Title: PHF6 (Uncharacterized protein), Gallus gallus [E1C281]

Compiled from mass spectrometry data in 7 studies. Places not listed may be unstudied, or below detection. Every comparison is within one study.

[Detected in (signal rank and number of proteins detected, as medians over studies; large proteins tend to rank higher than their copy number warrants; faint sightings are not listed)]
- chondrogenic micromass culture [no. 1300 of 5900 (1 study)]
- bursa of Fabricius (Gallus gallus with Reticuloendotheliosis virus) [no. 1400 of 5600 (1 study)]
- midbrain [no. 1600 of 5800 (1 study)]
- DT40 cells [no. 1900 of 5100 (2 studies, 1800 to 1900)]
- brain [no. 4400 of 6300 (1 study)]

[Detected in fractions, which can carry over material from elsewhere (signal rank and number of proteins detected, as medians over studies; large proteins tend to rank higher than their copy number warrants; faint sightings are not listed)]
- DT40 cells, chromatin [no. 880 of 4200 (1 study)]

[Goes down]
- day 15 vs day 1 of chondrogenic culture [chondrogenic micromass cultures from chicken embryonic limb bud chondroprogenitor cells]: 2.4x (n=3)
- day 6 vs day 1 of chondrogenic culture [chondrogenic micromass cultures from chicken embryonic limb bud chondroprogenitor cells]: 1.9x (n=3)

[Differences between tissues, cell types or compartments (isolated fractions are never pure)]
- migrasomes (collagen) vs cell body [Gallus gallus embryo cells]: 1.7x lower (n=3)
- migrasomes (trypsin) vs cell body [Gallus gallus embryo cells]: 2x lower (n=2)